PARL (Presenilin-associated rhomboid-like protein, mitochondrial), Homo sapiens [Q9H300]

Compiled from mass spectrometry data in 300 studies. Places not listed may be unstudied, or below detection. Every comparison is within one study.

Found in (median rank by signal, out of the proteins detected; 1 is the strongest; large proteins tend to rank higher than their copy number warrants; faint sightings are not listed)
• 2-cell embryo: #400 of 6100 (1 study)
• germinal vesicle oocytes: #740 of 6000 (1 study)
• oocytes: #660 of 1900 (1 study)
• blastocyst: #1200 of 5800 (1 study)
• PEO1 cells: #1700 of 6300 (1 study)
• OV231 cells: #2300 of 7200 (1 study)
• adrenal gland: #2200 of 6300 (1 study)
• Huh7 cells (Homo sapiens with Severe acute respiratory syndrome coronavirus 2): #2500 of 7600 (1 study)
• heart: #1900 of 4300 (2 studies, 1600 to 2100)
• NUGC-4 cells: #1400 of 2300 (1 study)
• skin tumor: #2400 of 6500 (1 study)
• interventricular septum: #2200 of 5400 (1 study)
• Merkel cell carcinoma xenograft tumor (Homo sapiens with Mus musculus): #3100 of 11000 (1 study)
• NIH:OVCAR-3 cells: #2100 of 4900 (1 study)
• breast cell lines: #1500 of 2300 (1 study)
• heart left ventricle: #2500 of 6800 (2 studies, 2100 to 3000)
• NCI-H292 cells: #2400 of 6000 (1 study)
• iPSC-derived macrophages: #2700 of 7200 (2 studies, 2200 to 3200)
• VM-Cub-1 cells: #1600 of 2400 (1 study)
• 293T cells: #2900 of 7600 (1 study)
• sperm: #2800 of 6800 (2 studies, 2400 to 3200)
• Flp-In T-REx 293 cells: #3100 of 8300 (1 study)
• 293T cells (Homo sapiens with Severe acute respiratory syndrome coronavirus 2): #3000 of 7600 (1 study)
• gastric cancer cell lines: #3000 of 7500 (1 study)
• KM12SM cells: #2900 of 6700 (1 study)
• brain: #2800 of 6300 (1 study)
• T-REx-293 cells: #3400 of 8900 (1 study)
• MCF7 and T47D cells: #3100 of 7400 (1 study)
• A673 cells: #2900 of 6300 (1 study)
• left ventricle: #3000 of 6700 (2 studies, 2700 to 3300)
• U937 cells: #3100 of 7300 (1 study)
• N/TERT-1 keratinocytes: #3000 of 6900 (1 study)
• OVSAHO cells: #2600 of 5000 (1 study)
• PSN1 cells: #3500 of 8900 (1 study)
• iPSC-derived neurons: #3400 of 8100 (3 studies, 1600 to 4700)
• SW480 cells: #3300 of 7700 (4 studies, 2800 to 3600)
• synovial membrane: #3100 of 7000 (1 study)
• H1299 cells: #3300 of 7500 (2 studies, 3000 to 3600)
• bile duct: #2600 of 4600 (1 study)
• CaOV3 cells: #2700 of 5000 (1 study)
• colorectal cancer organoids: #3000 of 6200 (1 study)
• proximal tubular epithelial cells: #3100 of 6400 (1 study)
• osteosarcoma cells: #3200 of 7100 (1 study)
• bone marrow plasma cells: #2400 of 3900 (1 study)
• liver: #2800 of 5200 (4 studies, 2500 to 4700)
• myocardium: #3000 of 6000 (1 study)
• bone marrow mesenchymal stem cells: #3300 of 7100 (1 study)
• HT-1080 cells: #3200 of 6200 (2 studies, 2600 to 3700)
• CD4+ T cells: #3600 of 7700 (2 studies, 2000 to 5200)
• SK-MEL-2 cells: #3300 of 6600 (1 study)
• osteoblasts: #3400 of 7100 (1 study)
• iPSC-derived cardioids: #2800 of 4600 (1 study)
• soleus muscle: #2400 of 3600 (1 study)
• pheochromocytoma cells: #2500 of 3600 (1 study)
• MIA PaCa-2 cells: #3200 of 6100 (7 studies, 2500 to 4500)
• OCI-AML2 cells: #2800 of 4400 (1 study)
• giant cell tumor of bone cells: #3500 of 7000 (1 study)
• embryonic stem cells: #3500 of 7200 (3 studies, 3100 to 5700)
• THP-1 cells: #3300 of 6200 (3 studies, 2900 to 4400)
• limbal epithelial stem cells: #2700 of 4100 (1 study)
• SW1463 cells: #3900 of 8600 (1 study)
• articular chondrocytes: #3600 of 7200 (1 study)
• Caco-2 cells: #3000 of 5200 (3 studies, 2900 to 4600)
• OVCAR-3 cells: #3900 of 8700 (2 studies, 1500 to 6300)
• A431 cells: #3700 of 7900 (3 studies, 2500 to 4500)
• VCaP cells: #3500 of 7100 (1 study)
• MV4-11 cells: #3600 of 7400 (3 studies, 3600 to 3900)
• H441 cells: #3700 of 7700 (2 studies, 3300 to 4100)
• BE(2)-C cells: #3600 of 7400 (1 study)
• SNU-423 cells: #3400 of 6600 (1 study)
• prostate cancer organoids: #3600 of 7100 (1 study)
• hepatocytes: #3100 of 5100 (3 studies, 2500 to 3100)
• OV81.2 cells: #3600 of 7200 (1 study)
• MEG-01 cells: #3700 of 7400 (1 study)
• HPAF-II cells: #3100 of 4900 (1 study)
• cultured adipocytes: #3400 of 6000 (1 study)
• thoracic aorta: #3600 of 6800 (1 study)
• PC-3 cells: #3800 of 7600 (3 studies, 2200 to 6000)
• T47D cells: #3400 of 5900 (3 studies, 1400 to 3800)
• CD4+ CAR-T cells: #3100 of 5100 (1 study)
• mobilized peripheral blood CD34+ cells: #4000 of 8300 (1 study)
• 22Rv1 cells: #3600 of 6700 (3 studies, 3100 to 4600)
• KM12L4a cells: #3300 of 5600 (1 study)
• occipital artery: #2900 of 4200 (1 study)
• mesenchymal stem cells: #3700 of 6800 (1 study)
• KYSE-270 cells: #4100 of 8300 (1 study)
• monocyte-derived macrophages: #3200 of 5000 (2 studies, 3000 to 3400)
• Hep3B2.1-7 cells: #3700 of 6600 (1 study)
• ovarian tumor: #4100 of 8100 (2 studies, 3800 to 4300)
• KM12 cells: #3700 of 6700 (1 study)
• HT-29 cells: #4200 of 8300 (4 studies, 2500 to 4500)
• Panc 10.05 cells: #3400 of 5500 (1 study)
• leukemic stem/progenitor cells: #4000 of 7800 (1 study)
• LNCaP cells: #3700 of 6400 (4 studies, 2100 to 6000)
• JHOC-5 cells: #3800 of 6900 (2 studies, 3600 to 4100)
• PANC-1 cells: #4300 of 8500 (2 studies, 3700 to 4900)
• MOLT-4 cells: #3700 of 6100 (1 study)
• MCF7 cells: #4100 of 7800 (9 studies, middle half 3200 to 4400)
• DAOY cells: #3900 of 7000 (1 study)
• ES-2 cells: #3300 of 4800 (1 study)
• KM12C cells: #3900 of 6800 (1 study)
• prefrontal cortex: #4400 of 8500 (1 study)
• LNCaP AI cells: #3900 of 6700 (1 study)
• primary hepatocytes: #3500 of 5400 (2 studies, 3300 to 3600)
• RKO cells: #3700 of 5900 (1 study)
• SW620 cells: #3900 of 6800 (1 study)
• trophectoderm-like cells: #4500 of 8600 (1 study)
• pluripotent stem cells: #3600 of 5600 (1 study)
• A549 cells (Homo sapiens with Simian adenovirus Y25 with Severe acute respiratory syndrome coronavirus 2): #3800 of 6400 (1 study)
• fibroblasts (Homo sapiens with Human betaherpesvirus 5): #4000 of 6900 (1 study)
• Huh7 cells (Homo sapiens with SARS coronavirus): #3900 of 6500 (1 study)
• Caco-2 cells (Homo sapiens with Severe acute respiratory syndrome coronavirus 2): #3700 of 5900 (2 studies, 2800 to 4600)
• SU.86.86 cells: #4300 of 7900 (1 study)
• LGG275 astrocytoma cells: #3500 of 5300 (1 study)
• SK-N-BE(2) cells: #4200 of 7600 (1 study)
• induced neurons: #4000 of 6700 (2 studies, 4000 to 4100)
• K562 cells: #4200 of 7500 (6 studies, 3500 to 5700)
• Huh7 cells (Homo sapiens with MERS coronavirus): #4100 of 6900 (1 study)
• BT-20 cells: #4400 of 8100 (1 study)
• A549 cells (Homo sapiens with Influenza A virus): #4600 of 8800 (2 studies, 4500 to 4800)
• jejunal enteroids: #4100 of 6700 (1 study)
• HEK293T cells: #4200 of 7100 (10 studies, middle half 4000 to 5100)
• SH-SY5Y cells: #4600 of 8700 (7 studies, 4300 to 5900)
• fibroblasts: #4200 of 7200 (2 studies, 4100 to 4400)
• WM239A cells: #4200 of 7100 (1 study)
• valve interstitial cells: #4400 of 7600 (1 study)
• DU145 cells: #3900 of 6000 (1 study)
• HepG2 cells: #4500 of 7800 (9 studies, middle half 3800 to 4700)
• U2OS cells: #4200 of 6700 (7 studies, 2200 to 6400)
• kidney cortex: #4000 of 6200 (1 study)
• induced pluripotent stem cells: #4500 of 7900 (8 studies, middle half 3900 to 4800)
• kidney tubular epithelial cells: #4900 of 9200 (1 study)
• A549 cells: #4400 of 7300 (11 studies, middle half 4100 to 4800)
• HMy2.C1R cells: #4500 of 7700 (1 study)
• jejunal enterocytes: #4000 of 6200 (1 study)
• HAP1 cells: #4400 of 7200 (5 studies, 3600 to 5300)
• CD8+ CAR-T cells: #4100 of 6400 (1 study)
• Huh7 cells: #4500 of 7600 (7 studies, 2300 to 7000)
• HEK293 cells: #4500 of 7700 (14 studies, middle half 4000 to 4600)
• Calu-3 cells: #4500 of 7400 (2 studies, 4200 to 4700)
• hepatic stellate cells: #4100 of 6400 (1 study)
• MCF10A cells: #4400 of 7300 (4 studies, 3400 to 5400)
• embryoid bodies: #5100 of 9500 (1 study)
• iPSC-derived retinal pigment epithelium: #4500 of 7600 (1 study)
• A549-ACE2 cells: #4100 of 6300 (1 study)
• MDA-MB-231 cells: #4600 of 7700 (7 studies, 3100 to 5300)
• IMR-90 cells: #4500 of 7500 (1 study)
• MM1 cells: #4200 of 6400 (2 studies, 4000 to 4300)
• Calu-3 cells (Homo sapiens with Severe acute respiratory syndrome coronavirus 2): #4500 of 7400 (4 studies, 2300 to 4800)
• RD cells: #4600 of 7700 (2 studies, 3500 to 5700)
• A549-ACE2 cells (Homo sapiens with Severe acute respiratory syndrome coronavirus 2): #4200 of 6300 (1 study)
• glioblastoma cells: #4900 of 8700 (2 studies, 4500 to 5400)
• SW1990 cells: #4500 of 7000 (1 study)
• hTERT RPE-1 cells: #4500 of 7100 (1 study)
• OCI-Ly1 cells: #4700 of 7900 (1 study)
• NCI-H2030 cells: #4200 of 6200 (1 study)
• iPSC-derived dopaminergic neurons: #5000 of 8800 (1 study)
• HEK293 Flp-In cells: #4900 of 8400 (1 study)
• NALM-6 cells: #4800 of 8100 (1 study)
• iPSC-derived neural cells: #4900 of 8300 (1 study)
• DLD-1 cells: #5200 of 9300 (2 studies)
• lung: #5100 of 8800 (1 study)
• kidney tubulointerstitium: #4500 of 6800 (1 study)
• Jurkat cells: #4500 of 6800 (4 studies, 3400 to 5500)
• prostate cancer cells: #5000 of 8400 (2 studies, 4500 to 5600)
• breast tumor: #4500 of 6700 (1 study)
• jejunal mucosa: #4400 of 6400 (1 study)
• iPSC-derived astrocytes: #4600 of 6900 (3 studies, 1800 to 4700)
• D283 Med cells: #5400 of 9600 (1 study)
• HCT116 cells: #4700 of 7300 (4 studies, 4000 to 5200)
• cerebral organoids: #4900 of 7700 (2 studies, 4700 to 5100)
• SEM cells: #5100 of 8100 (1 study)
• HMC3 cells: #5000 of 8100 (2 studies, 4700 to 5400)
• cultured cancer cells: #5100 of 8300 (1 study)
• cancer cell lines: #4600 of 6600 (1 study)
• SNU-C5 cells: #5000 of 8000 (1 study)
• LS1034 cells: #5000 of 7900 (1 study)
• COR-L24 cells: #5200 of 8500 (1 study)
• iPSC-derived cardiomyocytes: #6000 of 11000 (1 study)
• SNU-C5 cells (Homo sapiens with Escherichia coli): #5500 of 9100 (1 study)
• TT cells: #5200 of 8100 (1 study)
• microglia: #4900 of 7200 (1 study)
• metastatic pancreatic ductal adenocarcinoma tumor: #4800 of 7000 (1 study)
• iPSC-derived neuronal cells: #5100 of 7600 (1 study)
• pancreatic tumor: #5100 of 7600 (1 study)
• NCI-H660 cells: #5700 of 9500 (1 study)
• MD55A3 cells: #5200 of 7700 (1 study)
• MDA-MB-468 cells: #6200 of 11000 (1 study)
• cholangiocytes: #5200 of 7500 (1 study)
• BLM cells: #5300 of 7700 (1 study)
• colorectal tumor: #6200 of 10000 (1 study)
• LS180 cells: #6600 of 11000 (1 study)
• KCNR cells: #6100 of 8700 (1 study)
• 1321N1 cells: #6800 of 11000 (1 study)
• SK-MEL-28 cells: #6900 of 11000 (1 study)

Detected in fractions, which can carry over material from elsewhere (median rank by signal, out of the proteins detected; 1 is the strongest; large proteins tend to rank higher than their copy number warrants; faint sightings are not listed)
• HEK293T cells, mitochondria: #660 of 2700 (1 study)
• SK-N-AS cells, plasma membrane: #1100 of 4400 (1 study)

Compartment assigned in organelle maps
• mitochondrion: U2OS cells, Flp-In 293 cells, MRC-5 cells, fibroblasts, HFFF2 cells, liver, iNeurons, A549 cells

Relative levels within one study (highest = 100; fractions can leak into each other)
• SK-BR-3 cells 100, HCC1937 cells 92, MCF7 cells 71, HCC1569 cells 71, down to BT-549 cells 49
• T47D cells 100, MDA-MB-157 cells 36, MCF7 cells 35, SUM149PT cells 32, down to HCC1143 cells 23
• G-361 cells 100, SH-4 cells 76, SK-MEL-1 cells 50, SK-MEL-3 cells 48, down to A375 cells 29
• RPMI-8402 cells 100, LC4-1 cells 88, TMD5 cells 84, MOLT-4 cells 83, down to REH cells 38
• PLC/PRF/5 cells 100, HuH-6 cells 96, Hep3B cells 93, HuH-1 cells 91, down to HLE cells 30
• MIA PaCa-2 cells 100, Panc 10.05 cells 75, SW1990 cells 41, PANC-1 cells 40, down to HPAC cells 26
• PLC/PRF/5 cells 100, Huh-6 cells 96, Hep3B cells 93, HuH-1 cells 91, down to HLE cells 30
• NIH:OVCAR-3 cells 100, OVSAHO cells 73, CaOV3 cells 70, ES-2 cells 42, down to KURAMOCHI cells 31
• NOMO-1 cells 100, MOLM-16 cells 41, K562 cells 24
• fractions of MDA-MB-231 cells: motile vesicles 100, blebbisomes 74, large extracellular vesicles 66

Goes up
• shRPL3 with RPL3L expression vs parental RPL3-expressing cells, both with doxycycline for 8 days [human AC16 cardiomyocyte cell line cells]: 1.5x (n=3)
• cortical organoids (BrainPhys medium) vs undifferentiated iPSCs [10-week cortical organoids differentiated from human induced pluripotent stem cells vs human induced pluripotent stem cells (UCLiOO017-A-1 line)]: 1.8x (n=3)
• rosiglitazone vs solvent control [adipocytes differentiated in culture from stromal vascular fraction cells of human subcutaneous adipose tissue]: 4.5x (n=7)
• ATP5F1B knockout vs wild type [human HEK293 cells]: 1.5x (n=3)
• SDHA knockout vs control [human HEK293 cells]: 1.6x (n=3)
• hypoxia (1% O2, 1 week) vs normoxia (21% O2) [human HEK293 wild-type cells]: 1.7x (n=3)
• NDUFB10 knockout vs wild type [human HEK293T cells]: 1.9x (n=3)
• NDUFS2 knockout vs wild type [human HEK293T cells]: 1.6x (n=3)
• MERS-CoV infection (24 h) vs mock [human Huh7 hepatoma cells]: 1.3x (n=3)
• Inflachromene (5 days) vs untreated [proliferative early-passage human IMR90 lung fibroblasts]: 1.5x (n=3)
• serum starvation (0.01% FBS, 1 day) vs complete medium [proliferative early-passage human IMR90 lung fibroblasts]: 1.5x (n=3)
• Torin vs untreated, in quintuple ER-phagy receptor knockout [day-12 induced neurons derived from human H9 embryonic stem cells]: 1.4x (n=3)
• passage 0 vs day 17 of differentiation [human induced pluripotent stem cells differentiated into keratinocytes in culture]: 1.5x (n=5)
• day 7 of differentiation vs day 0 iPSCs [human Ff-I01 iPSCs differentiated into hepatocyte-like cells in 2D culture]: 1.8x (n=3)
• day 9 of differentiation vs day 0 iPSCs [human Ff-I01 iPSCs differentiated into hepatocyte-like cells in 2D culture]: 1.8x (n=3)
• day 11 of differentiation vs day 0 iPSCs [human Ff-I01 iPSCs differentiated into hepatocyte-like cells in 2D culture]: 1.8x (n=3)
• day 13 of differentiation vs day 0 iPSCs [human Ff-I01 iPSCs differentiated into hepatocyte-like cells in 2D culture]: 2x (n=3); this study has 2 more such comparisons
• squamous cell carcinoma vs adenocarcinoma [early-stage non-small cell lung cancer tumours]: 1.4x (n=32)
• long-term estrogen-deprived (LTED) vs parental, both serum-starved and unstimulated [human MCF7 breast cancer cells]: 2x (n=3)
• long-term estrogen deprivation vs parental regular medium [human MCF7 breast cancer cells]: 1.6x (n=3)
• palbociclib (7 days) vs DMSO, in serum-containing medium [human MDA-MB-231 breast cancer cells]: 1.4x (n=2)
• palbociclib (7 days) vs DMSO, serum-free medium for the last 24 h [human MDA-MB-231 breast cancer cells]: 1.3x (n=3)
• day 18 vs day 0 of neuronal induction, 2D culture [human ReNcell neural stem cells differentiated into neurons]: 1.7x (n=2)
• 10 µM TBBPA vs DMSO (8 days) [in vitro differentiated human SGBS adipocytes]: 1.8x (n=4)
• 10 µM TCBPA vs DMSO (8 days) [in vitro differentiated human SGBS adipocytes]: 1.7x (n=4)
• FT671 vs DMSO, undifferentiated [human SH-SY5Y neuroblastoma cells]: 1.6x (n=3)
• differentiation for 10 days vs undifferentiated, wild type [human SH-SY5Y neuroblastoma cells]: 2.1x (n=3)
• long-term endurance training vs untrained, in men [vastus lateralis skeletal muscle of adult men]: 1.3x (n=9)
• TBXT-inhibiting DARPin D4 vs control DARPin E3_5, both with non-targeting sgRNA [human UM-Chor1 chordoma cells expressing Cas9]: 1.8x (n=3)

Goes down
• FBL knockdown vs scrambled control, 48 h [cultured human cells]: 1.4x (n=3)
• FBL knockdown vs scrambled control, 96 h [cultured human cells]: 1.3x (n=3)
• embryoid bodies vs iPSCs [embryoid bodies differentiated from human hi12 iPSCs vs human hi12 induced pluripotent stem cells]: 1.3x (n=3)
• ATPAF1, ATPAF2 and FMC1 triple knockout vs wild type [mitoplasts from human HEK293 cells]: 1.6x (n=2)
• chronic heat stress 39 °C for 4 days vs 37 °C, wild type [human HEK293T cells]: 1.8x (n=3)
• chronic heat stress 39 °C for 4 days vs 37 °C, Hsp90α knockout [human HEK293T cells]: 2.1x (n=3)
• chronic heat stress 39 °C for 4 days vs 37 °C, Hsp90β knockout [human HEK293T cells]: 1.8x (n=3)
• pro-fibrotic conditions (no bFGF, higher seeding density) vs control (bFGF) [decellularized extracellular matrix deposited by iPSC-derived cardiac fibroblasts]: 3.3x (n=3)
• TR-57 (150 nM, 48 h) vs DMSO vehicle [human MDA-MB-231 triple-negative breast cancer cells]: 1.5x (n=11)
• PC3 prostate cancer cells vs benign RWPE-1 cells, both in MEM [human PC3 prostate cancer cells vs human RWPE-1 benign prostate epithelial cells]: 1.9x (n=3)
• differentiated vs undifferentiated, wild type [human SH-SY5Y neuroblastoma cells]: 1.6x (n=3)
• MPP8 knockout vs non-targeting control [human SK-N-BE2 neuroblastoma cells expressing Cas9]: 1.6x (n=3)
• reconditioning with whole blood vs decellularized [tissue-engineered human veins]: 1.5x (n=15)

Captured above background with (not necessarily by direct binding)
• NDUFA9 pull-down vs mitochondrial-targeted control, empty vector, DMSO [streptavidin pull-downs of mitochondrial fractions from human cultured cells expressing TurboID (BF) fusions]: 12x (n=3)
• ADAR1 p150 wild-type bait vs GFP control bait, no interferon [tagged-bait pull-downs from human Flp-In T-REx 293 cells]: 7x (n=2)
• wild-type envelope pull-down vs control pull-down [anti-FLAG pull-downs from human HaCaT keratinocytes expressing FLAG-tagged dengue virus envelope protein]: 3.9x (n=3)
• wild-type GCase pull-down vs empty vector control [anti-FLAG pull-downs from human Flp-In T-REx HEK293 cells inducibly expressing V5-FLAG-tagged GCase or empty vector]: 3.6x (n=2)
• FLAG-SFXN4 pull-down vs control pull-down [anti-FLAG pull-downs from human HEK293 cells]: quantified only in FLAG-SFXN4 (n=3)
• FLAG-TOM20 pull-down vs control pull-down [anti-FLAG pull-downs of mitochondria from human HEK293 Flp-In T-REx cells]: 2.1x (n=4)
• AFG3L2-His pull-down vs cells without His-tagged bait [anti-His pull-downs from human HEK293T Flp-In T-REx cells after DSP cross-linking and digitonin lysis]: 23x (n=4)
• AFG3L2 E408Q-His pull-down vs cells without His-tagged bait [anti-His pull-downs from human HEK293T Flp-In T-REx cells after DSP cross-linking and digitonin lysis]: 21x (n=4)

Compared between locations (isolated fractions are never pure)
• density fraction 7 (mitochondria-enriched EVs) vs fraction 4 (endo-lysosomal-enriched EVs) [extracellular vesicles isolated by density gradient from postmortem brain tissue of individuals with Alzheimer's disease]: 4.8x higher (n=8)
• membrane/organelle fraction vs cytosol, resting cells [Homo sapiens CD4+ T cells]: 5.7x higher (n=3)
• KURAMOCHI vs OVSAHO cells [Homo sapiens]: 2.3x lower (n=6)
• KURAMOCHI vs NIHOVCAR3 cells [Homo sapiens]: 3.2x lower (n=6)
• KURAMOCHI vs CAOV3 cells [Homo sapiens]: 2.3x lower (n=6)
• liver sinusoidal endothelial cells vs hepatocytes [Homo sapiens]: 6.8x lower (n=3)
• MoVes vs small EVs [extracellular vesicles from human MDA-MB-231 breast cancer cells]: quantified only in MoVes (n=3)